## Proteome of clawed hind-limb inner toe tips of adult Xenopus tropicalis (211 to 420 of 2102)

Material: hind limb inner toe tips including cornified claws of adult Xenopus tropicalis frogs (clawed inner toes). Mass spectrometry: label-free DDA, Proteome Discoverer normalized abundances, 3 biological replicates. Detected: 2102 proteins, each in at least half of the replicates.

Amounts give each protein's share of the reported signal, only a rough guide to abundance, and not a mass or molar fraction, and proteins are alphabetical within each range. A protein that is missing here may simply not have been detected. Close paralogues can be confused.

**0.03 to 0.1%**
  Conserved secreted protein (A0A6I8SF58)
  alpha-actinin-1 isoform X1 (actn1)
  Alcohol dehydrogenase 1A (adh6)
  Adenylosuccinate synthetase isozyme 2 A (adss2-a)
  Fructose-bisphosphate aldolase (aldob)
  Proteasome subunit alpha type (anapc15)
  Annexin (anxa11)
  Annexin (anxa7)
  Actin-related protein 2/3 complex subunit 4 (arpc4)
  T-complex protein 1 subunit beta (cct2)
  Dihydropyrimidinase-related protein 3 (cep20)
  creatine kinase (ckb)
  creatine kinase (ckm)
  collagen alpha-1(II) chain isoform X1 (col2a1)
  Collagen, type VI, alpha 2 (col6a2)
  Coronin (coro1c)
  Cytochrome c oxidase subunit 5A, mitochondrial (cox5a)
  Ceruloplasmin (ferroxidase) (cp)
  Decorin (dcn)
  RNA helicase (ddx39a)
  RNA helicase (ddx3x)
  DnaJ heat shock protein family (Hsp40) member C12 (dnajc12)
  Eukaryotic translation initiation factor 3 subunit A (eif3a)
  Eukaryotic translation initiation factor 3 subunit I (eif3i)
  RNA helicase (eif4a1)
  Protein endoU (endou)
  Eukaryotic peptide chain release factor subunit 1 (etf1)
  Fatty acid-binding protein, adipocyte (fabp4)
  GCN1, eIF2 alpha kinase activator homolog (gcn1)
  Glucose-6-phosphate isomerase (gpi)
  Histone H1.0 (h1-0)
  enoyl-CoA hydratase (hadha)
  Heterochromatin protein 1-binding protein 3 (hp1bp3)
  Heat shock protein family A (Hsp70) member 2 (hspa2)
  Stress-70 protein, mitochondrial (hspa9)
  Interleukin enhancer-binding factor 3 (ilf3)
  Keratin 61 (krt61)
  keratin, type II cytoskeletal I (krt78.5)
  Laminin subunit alpha-3 (lama3)
  L-lactate dehydrogenase (ldha)
  Galectin (lgals1.3)
  Lamin-B2 (lmnb2)
  histone H1B-like (LOC100488698)
  apoptosis-inducing factor 3 (LOC100498581)
  Uncharacterized protein LOC108646272 (LOC108646272)
  SCO-spondin (LOC108648061)
  Prostasin (LOC108648789)
  titin-like (LOC116406866)
  Leucine-rich repeat-containing protein 40 (lrrc40)
  Mitogen-activated protein kinase (mapk1)
  Uncharacterized protein LOC407914 (mgc69473)
  Moesin (msn)
  Myosin heavy chain 11 (myh11)
  Myoferlin, gene 1 (myof.1)
  Nascent polypeptide-associated complex subunit alpha (naca)
  Scinderin (nek6)
  Aminopeptidase (npepps)
  Nucleobindin-1 (nucb1)
  Nuclear migration protein nudC (nudc)
  Parvalbumin (ocm3)
  Antimicrobial peptide 1 (P84387)
  MGC79578 protein (pa2g4)
  Poly(A) binding protein, cytoplasmic 1 (pabpc1)
  Phosphoglycerate kinase (pgk1)
  Premature ovarian failure, 1B (pof1b)
  Peptidyl-prolyl cis-trans isomerase (ppia)
  26S proteasome regulatory subunit 6B (psmc4)
  26S proteasome non-ATPase regulatory subunit 2 (psmd2)
  Alpha-1,4 glucan phosphorylase (pygl)
  Quinoid dihydropteridine reductase (qdpr)
  Ribosomal protein (rpl10a)
  60S ribosomal protein L3 (rpl3)
  60S ribosomal protein L6 (rpl6)
  60S ribosomal protein L7 (rpl7)
  60S ribosomal protein L7a (rpl7a)
  Large ribosomal subunit protein uL2 (rpl8)
  Dolichyl-diphosphooligosaccharide--protein glycosyltransferase subunit 1 (rpn1)
  40S ribosomal protein S15a (rps15a)
  40S ribosomal protein S18 (rps18)
  40S ribosomal protein S2 (rps2)
  40S ribosomal protein S25 (rps25)
  40S ribosomal protein S6 (rps6)
  40S ribosomal protein S8 (rps8)
  sciellin isoform X6 (scel)
  Methanethiol oxidase (selenbp1)
  alpha-1-antitrypsin isoform X1 (serpina1)
  Serpin peptidase inhibitor, clade B (ovalbumin), member 10 (serpinb10)
  Serine hydroxymethyltransferase (shmt2)
  ADP/ATP translocase (slc25a5)
  Staphylococcal nuclease domain-containing protein (snd1)
  Superoxide dismutase [Cu-Zn] (sod1)
  Sorcin (sri)
  T-complex protein 1 subunit alpha (tcp1)
  Transglutaminase 1 (tgm1)
  protein-glutamine gamma-glutamyltransferase E-like isoform X2 (tgm7)
  Translationally-controlled tumor protein homolog (tpt1)
  Tubulin alpha chain (tuba3c)
  cytochrome b-c1 complex subunit 1, mitochondrial isoform X1 (uqcrc1)
  Ubiquitin carboxyl-terminal hydrolase (usp5)
  Voltage-dependent anion-selective channel protein 1 (vdac1)
  Mimecan (vps41)
  Uncharacterized XB5740036 (XB5740036)
  60S acidic ribosomal protein P2 (XB5843130)
  Actin-related protein 3 (XENTR_v90030884mg)
  14-3-3 protein epsilon (ywhae)

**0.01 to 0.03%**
  Calpain small subunit 1 (A0A803J295)
  Alanine--tRNA ligase (aars1)
  Actin, cytoplasmic 2 (actg1)
  Actin-related protein 2 (actr2)
  Adenosylhomocysteinase (ahcy)
  Fructose-bisphosphate aldolase (aldoc)
  ankyrin-1 isoform X3 (ank1)
  Annexin (anxa6)
  Complement C3 (B5DEE0)
  Biglycan (bgn)
  Transcription factor BTF3 homolog 4 (btf3l4)
  Cullin-associated and neddylation-dissociated 1 (cand1)
  F-actin-capping protein subunit beta (capzb)
  Cystathionine beta-synthase (cbs)
  T-complex protein 1 subunit epsilon (cct5)
  Chaperonin containing TCP1 subunit 6A (cct6a)
  T-complex protein 1 subunit theta (cct8)
  CD59 glycoprotein (cd59)
  Coatomer subunit alpha (copa)
  Coatomer subunit beta (copb1)
  Coatomer subunit beta' (copb2)
  Coactosin-like 1 (cotl1)
  Citrate synthase (cs)
  Catenin (Cadherin-associated protein), beta 1, 88kDa (ctnnb1)
  Carboxypeptidase (ctsa)
  Dipeptidyl peptidase 3 (dpp3)
  Dihydropyrimidinase-related protein 2 (dpysl2)
  cytoplasmic dynein 1 intermediate chain 2 isoform X2 (dync1i2)
  Dynein light chain (dynll1)
  Apolipoprotein A4 (eef1d)
  bifunctional glutamate/proline--tRNA ligase isoform X2 (eprs1)
  Phenylalanine--tRNA ligase beta subunit (farsb)
  Fibrillin 3 (fbn3)
  Flotillin (flot1)
  Glucose-6-phosphate 1-dehydrogenase (g6pd)
  Rab GDP dissociation inhibitor (gdi2)
  glutaminase (gls)
  glutathione transferase (gstt1)
  Alpha globin larval-7 (hba4)
  Heterogeneous nuclear ribonucleoprotein M (hnrnpm)
  Hematopoietic Prostaglandin D synthase (hpgds)
  Inmt protein (inmt)
  KH-type splicing regulatory protein (khsrp)
  Karyopherin (importin) beta 1 (kpnb1)
  Laminin subunit gamma-2 (lamc2)
  Uncharacterized protein LOC100489282 (LOC100489282)
  loricrin isoform X5 (LOC100492398)
  Glutathione S-transferase (LOC100496158)
  phospholipase A2 inhibitor subunit gamma B-like (LOC101732854)
  inducible metalloproteinase inhibitor protein-like (LOC105947975)
  Uncharacterized protein LOC105948563 (LOC105948563)
  Galectin (LOC116406955)
  Uncharacterized protein LOC116407694 (LOC116407694)
  Catalase (LOC548403)
  LOC594880 protein (LOC594880)
  mucin-19 (muc19)
  Fast skeletal myosin light chain 2 (myl11)
  Myosin IC (myo1c)
  Pyruvate dehydrogenase E1 component subunit alpha (n4bp2l2)
  T-complex protein 1 subunit gamma (nat10)
  Parvalbumin (ocm4.1)
  oxoglutarate dehydrogenase (succinyl-transferring) (ogdh)
  Antimicrobial peptide 4 (P84384)
  Uncharacterized protein paics.1 isoform X3 (paics.1)
  protein deglycase (park7)
  D-3-phosphoglycerate dehydrogenase (phgdh)
  Pyruvate kinase (pklr)
  ADP-ribosylation factor (ppp1r14c)
  Protein phosphatase 1 regulatory subunit 7 (ppp1r7)
  Peroxiredoxin-6 (prdx6)
  Prosaposin (variant Gaucher disease and variant metachromatic leukodystrophy) (psap)
  Proteasome subunit alpha type (psma5)
  Proteasome subunit beta (psmb6)
  26S proteasome regulatory subunit 7 (psmc2)
  26S proteasome non-ATPase regulatory subunit 11 (psmd11)
  non-specific serine/threonine protein kinase (rock1)
  Ribosomal protein L15 (rpl15)
  60S ribosomal protein L22 (rpl22)
  60S ribosomal protein L23a (rpl23a)
  60S ribosomal protein L30 (rpl30)
  60S ribosomal protein L5 (rpl5)
  60S acidic ribosomal protein P2 (rplp2)
  Dolichyl-diphosphooligosaccharide--protein glycosyltransferase subunit 2 (rpn2)
  40S ribosomal protein S11 (rps11)
  40S ribosomal protein S19 (rps19)
  Small ribosomal subunit protein eS21 (rps21)
  40S ribosomal protein S5 (rps5)
  40S ribosomal protein S7 (rps7)
  serine--tRNA ligase (sars1)
  40S ribosomal protein S20 (scml4)
  Serpina3k-prov protein (serpina3k-prov)
  Serpin peptidase inhibitor, clade B (ovalbumin), member 11 (serpinb11)
  protein SET (set)
  SH3 domain-binding glutamic acid-rich-like protein (sh3bgrl)
  Phosphate carrier protein, mitochondrial (slc25a3)
  Spectrin beta chain (sptb)
  Spectrin beta chain (sptbn1)
  heterogeneous nuclear ribonucleoprotein Q isoform X6 (syncrip)
  Thymosin beta (tmsb15a)
  Nucleoprotein TPR (tpr)
  Tubulin alpha chain (tuba1c)
  Tubulin alpha chain (tuba4b)
  Thioredoxin (XB5909790)
  MAC-inhibitory protein (XB5967085)
  60S ribosomal protein L13a (XENTR_v90028266mg)